## eRF3 – Eukaryotic translation release factor 3, isoform A, Drosophila melanogaster

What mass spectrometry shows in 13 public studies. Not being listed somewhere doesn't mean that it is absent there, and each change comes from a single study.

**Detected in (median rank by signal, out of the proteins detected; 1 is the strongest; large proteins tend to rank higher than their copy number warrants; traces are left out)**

- embryo  #240 of 1600 (1 study)
- testis  #500 of 5700 (1 study)
- prepupa  #740 of 6900 (1 study)
- S2 cells  #340 of 1400 (1 study)
- larva  #700 of 5100 (2 studies, 650 to 740)
- S2 cells (Drosophila melanogaster with Cricket paralysis virus)  #370 of 1400 (1 study)
- head  #1500 of 5100 (2 studies, 1400 to 1600)
- flight muscle  #990 of 2200 (1 study)
- midgut  #870 of 1400 (2 studies, 850 to 880)

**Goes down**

- fat body of third instar Drosophila melanogaster larvae; POLγ exonuclease-deficient mtDNA mutator vs tamas wild-type control: 1.7× (n=4)

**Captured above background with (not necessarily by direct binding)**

- NeutrAvidin pull-downs of biotinylated proteins from fat body of Drosophila melanogaster larvae 6 h after wing imaginal disc ablation; Golgi Mgat2-TurboID vs lacZ without TurboID: 2.4× (n=3)
- NeutrAvidin pull-downs of biotinylated proteins from fat body of Drosophila melanogaster larvae 6 h after wing imaginal disc ablation; cytosolic V5-TurboID vs lacZ without TurboID: 9.3× (n=3)
- NeutrAvidin pull-downs of biotinylated proteins from fat body of Drosophila melanogaster larvae 0 h after wing imaginal disc ablation; Golgi Mgat2-TurboID vs lacZ without TurboID: 4.9× (n=3)
- NeutrAvidin pull-downs of biotinylated proteins from fat body of Drosophila melanogaster larvae 0 h after wing imaginal disc ablation; cytosolic V5-TurboID vs lacZ without TurboID: 14× (n=3); this study has 2 more such comparisons
- streptavidin pull-downs of the detergent-insoluble fraction from Drosophila S2 cells; TurboID-Cmb vs control lacking Cmb: quantified only in TurboID-Cmb (n=3)
- streptavidin pull-downs of biotinylated proteins from Drosophila S2 cells; dSTING-MiniTurbo pull-down vs EGFP control: 3.8× (n=6)
- streptavidin pull-downs from testes lysates of Drosophila expressing GFP nanobody-TurboID; Cmb:GFP with GFP nanobody-TurboID vs flies without Cmb:GFP: 3.6× (n=3)